# Linoleic acid (entries 1 to 167 of 334)

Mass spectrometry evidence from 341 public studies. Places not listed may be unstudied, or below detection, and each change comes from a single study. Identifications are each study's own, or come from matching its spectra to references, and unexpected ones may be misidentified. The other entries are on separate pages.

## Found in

- blood plasma (Homo sapiens) | 57 studies
- blood serum (Homo sapiens) | 32 studies
- blood serum (Mus musculus) | 27 studies
- blood plasma (Mus musculus) | 17 studies
- liver (Mus musculus) | 15 studies
- feces (Homo sapiens) | 11 studies
- heart (Mus musculus) | 10 studies
- cecal contents (Mus musculus) | 7 studies
- feces (Mus musculus) | 7 studies
- blood plasma (Rattus norvegicus) | 7 studies
- skeletal muscle (Mus musculus) | 5 studies
- cerebrospinal fluid (Homo sapiens) | 4 studies
- blood (Homo sapiens) | 4 studies
- brain (Mus musculus) | 4 studies
- kidney (Mus musculus) | 4 studies
- lung (Mus musculus) | 4 studies
- hippocampus (Mus musculus) | 4 studies
- skeletal muscle (Bos taurus) | 3 studies
- saliva (Homo sapiens) | 3 studies
- breast milk (Homo sapiens) | 3 studies
- red blood cells (Homo sapiens) | 3 studies
- leaf (Lactuca sativa) | 3 studies
- gastrocnemius muscle (Mus musculus) | 3 studies
- bone marrow-derived macrophages (Mus musculus) | 3 studies
- colon (Mus musculus) | 3 studies
- heart (Rattus norvegicus) | 3 studies
- liver (Rattus norvegicus) | 3 studies
- feces (microbial community with Homo sapiens) | 3 studies
- leaf (Arabidopsis thaliana) | 2 studies
- blood serum (Canis lupus familiaris) | 2 studies
- head (Drosophila melanogaster) | 2 studies
- PC-3 cells (Homo sapiens) | 2 studies
- urine (Homo sapiens) | 2 studies
- liver (Homo sapiens) | 2 studies
- A375 cells (Homo sapiens) | 2 studies
- embryo (Hordeum vulgare) | 2 studies
- CD8+ T cells (Mus musculus) | 2 studies
- cecal contents (Mus musculus with Clostridium sporogenes) | 2 studies
- feces (Mus musculus with Clostridium sporogenes) | 2 studies
- urine (Mus musculus) | 2 studies
- basal ganglia (Mus musculus) | 2 studies
- cerebellum (Mus musculus) | 2 studies
- cerebral cortex (Mus musculus) | 2 studies
- hypothalamus (Mus musculus) | 2 studies
- medulla (Mus musculus) | 2 studies
- midbrain (Mus musculus) | 2 studies
- olfactory bulb (Mus musculus) | 2 studies
- pons (Mus musculus) | 2 studies
- thalamus (Mus musculus) | 2 studies
- red blood cells (Mus musculus) | 2 studies
- cecum (Mus musculus) | 2 studies
- colon contents (Mus musculus) | 2 studies
- cortex (Mus musculus) | 2 studies
- leaf (Oryza sativa) | 2 studies
- brain (Rattus norvegicus) | 2 studies
- right ventricle (Rattus norvegicus) | 2 studies
- eggs (Aedes albopictus) | 1 study
- edible part (Allium sativum) | 1 study
- bulb (Allium sativum) | 1 study
- shoot (Arabidopsis thaliana) | 1 study
- seedling shoots (Arabidopsis thaliana) | 1 study
- inflorescence (Arabidopsis thaliana) | 1 study
- root (Arabidopsis thaliana) | 1 study
- cultured cells (Auxenochlorella protothecoides) | 1 study
- cultured cells (Beauveria bassiana) | 1 study
- blood serum (Bos indicus) | 1 study
- blood plasma (Bos taurus) | 1 study
- uterine fluid (Bos taurus) | 1 study
- leaf (Brassica nigra) | 1 study
- whole animal (Caenorhabditis elegans) | 1 study
- duodenum (Canis lupus familiaris) | 1 study
- ileum (Canis lupus familiaris) | 1 study
- rectum (Canis lupus familiaris) | 1 study
- biceps femoris muscle (Canis lupus familiaris) | 1 study
- long digital extensor muscle (Canis lupus familiaris) | 1 study
- MDCK cells (Canis lupus familiaris) | 1 study
- whole larvae (Centroptilum triangulifer) | 1 study
- cultured cells (Chlamydomonas reinhardtii) | 1 study
- mother bulb (Corydalis yanhusuo) | 1 study
- son bulb (Corydalis yanhusuo) | 1 study
- root (Cynodon transvaalensis with Belonolaimus longicaudatus) | 1 study
- edible part (Daucus carota) | 1 study
- whole body (Drosophila melanogaster) | 1 study
- cultured cells (Escherichia coli) | 1 study
- colonized wood (Exidia glandulosa with Fagus sylvatica) | 1 study
- feces (Felis catus) | 1 study
- fruit (Fragaria x ananassa) | 1 study
- edible part (Glycine max) | 1 study
- breast (Homo sapiens) | 1 study
- scalp (Homo sapiens) | 1 study
- AML cell lines (Homo sapiens) | 1 study
- keratinocytes (Homo sapiens) | 1 study
- melanoma cells (Homo sapiens) | 1 study
- sputum (Homo sapiens) | 1 study
- pancreatic cyst fluid (Homo sapiens) | 1 study
- fibroblasts (Homo sapiens) | 1 study
- muscle (Homo sapiens) | 1 study
- skeletal muscle (Homo sapiens) | 1 study
- cord blood plasma (Homo sapiens) | 1 study
- blood serum (Homo sapiens with Plasmodium falciparum) | 1 study
- feces (Homo sapiens with microbial community) | 1 study
- platelets (Homo sapiens) | 1 study
- jejunum lumen (Homo sapiens) | 1 study
- melanoma xenograft tumor (Homo sapiens with Mus musculus) | 1 study
- induced neurons (Homo sapiens) | 1 study
- BT-474 cells (Homo sapiens) | 1 study
- intestinal lumen (Homo sapiens) | 1 study
- stool (Homo sapiens) | 1 study
- thyroid (Homo sapiens) | 1 study
- fallopian tube epithelial cells (Homo sapiens) | 1 study
- ovarian cancer cells (Homo sapiens) | 1 study
- cerebellum (Homo sapiens) | 1 study
- inferior temporal gyrus (Homo sapiens) | 1 study
- colorectal cancer cells (Homo sapiens) | 1 study
- rectal tumor (Homo sapiens) | 1 study
- CD8 CAR-T cells (Homo sapiens) | 1 study
- U2OS cells (Homo sapiens) | 1 study
- colorectal tumor (Homo sapiens) | 1 study
- MDA-MB-453 cells (Homo sapiens) | 1 study
- HEK293 cells (Homo sapiens) | 1 study
- monocytes (Homo sapiens) | 1 study
- A375-VR cells (Homo sapiens) | 1 study
- red blood cells (Homo sapiens with Babesia divergens) | 1 study
- clear cell renal cell carcinoma (Homo sapiens) | 1 study
- kidney (Homo sapiens) | 1 study
- MDA-MB-231 cells (Homo sapiens) | 1 study
- edible part (Lactuca sativa) | 1 study
- seed (Lens culinaris) | 1 study
- liver (Macaca fascicularis) | 1 study
- blood serum (Macaca fascicularis) | 1 study
- hepatic portal vein serum (Macaca fascicularis) | 1 study
- blood plasma (Macaca mulatta) | 1 study
- fruit (Malus domestica) | 1 study
- pupa (Megachile rotundata) | 1 study
- juvenile whole animal (Metacarcinus magister) | 1 study
- whole animal (Metacarcinus magister) | 1 study
- blood plasma (Mirounga angustirostris) | 1 study
- cultured cells (Mortierella alpina) | 1 study
- RAW264.7 cells (Mus musculus) | 1 study
- hindbrain (Mus musculus) | 1 study
- induced pluripotent stem cells (Mus musculus) | 1 study
- embryonic stem cells (Mus musculus) | 1 study
- NIH-3T3 cells (Mus musculus) | 1 study
- glioblastoma neurospheres (Mus musculus) | 1 study
- placenta (Mus musculus) | 1 study
- spinal cord (Mus musculus) | 1 study
- heart left ventricle (Mus musculus) | 1 study
- cecal contents (Mus musculus with Clostridioides difficile) | 1 study
- blood serum (Mus musculus with Pseudomonas aeruginosa) | 1 study
- blood (Mus musculus) | 1 study
- kidney cortex (Mus musculus) | 1 study
- small intestine contents (Mus musculus) | 1 study
- cecal contents (Mus musculus with Bacteroides thetaiotaomicron with Clostridium sporogenes with Escherichia coli) | 1 study
- cecal contents (Mus musculus with Bacteroides thetaiotaomicron with Clostridium sporogenes with Escherichia coli with Clostridioides difficile) | 1 study
- cecal contents (Mus musculus with Bacteroides thetaiotaomicron with Collinsella aerofaciens with Eubacterium rectale with Parabacteroides distasonis with Edwardsiella tarda) | 1 study
- cecal contents (Mus musculus with Bacteroides thetaiotaomicron with Collinsella aerofaciens with Eubacterium rectale with Parabacteroides distasonis with Edwardsiella tarda with Clostridium sporogenes) | 1 study
- cecal contents (Mus musculus with Bacteroides thetaiotaomicron) | 1 study
- cecal contents (Mus musculus with Citrobacter portucalensis) | 1 study
- feces (Mus musculus with Bacteroides thetaiotaomicron) | 1 study
- feces (Mus musculus with Anaerostipes sp.) | 1 study
- feces (Mus musculus with Citrobacter portucalensis) | 1 study
- blood serum (Mus musculus with Bacteroides thetaiotaomicron with Collinsella aerofaciens with Eubacterium rectale with Parabacteroides distasonis with Edwardsiella tarda) | 1 study
- blood serum (Mus musculus with Bacteroides thetaiotaomicron with Collinsella aerofaciens with Eubacterium rectale with Parabacteroides distasonis with Edwardsiella tarda with Clostridium sporogenes) | 1 study
- blood serum (Mus musculus with Bacteroides thetaiotaomicron) | 1 study
- blood serum (Mus musculus with Clostridium sporogenes) | 1 study
- blood serum (Mus musculus with Citrobacter portucalensis) | 1 study
- urine (Mus musculus with Bacteroides thetaiotaomicron with Collinsella aerofaciens with Eubacterium rectale with Parabacteroides distasonis with Edwardsiella tarda) | 1 study